**Drosophila melanogaster Dmel\CG7458 (FI24011p1)**

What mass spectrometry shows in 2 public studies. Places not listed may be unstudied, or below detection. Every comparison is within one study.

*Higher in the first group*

- heterozygous atg2 mutation vs mtDNA mutator alone — whole third instar Drosophila melanogaster larvae — quantified only in mutator + atg2 (n=4)
- heterozygous dilp1 mutation vs mtDNA mutator alone — whole third instar Drosophila melanogaster larvae — quantified only in mutator + dilp1 (n=4)

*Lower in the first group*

- P. entomophila infection (6 h) vs uninfected — dissected guts of adult male Drosophila melanogaster — 1.6× (n=5)
- P. entomophila infection (16 h) vs uninfected — dissected guts of adult male Drosophila melanogaster — 2.7× (n=5)
- P. entomophila infection (16 h) vs uninfected — dissected guts of adult female Drosophila melanogaster — 3.7× (n=5)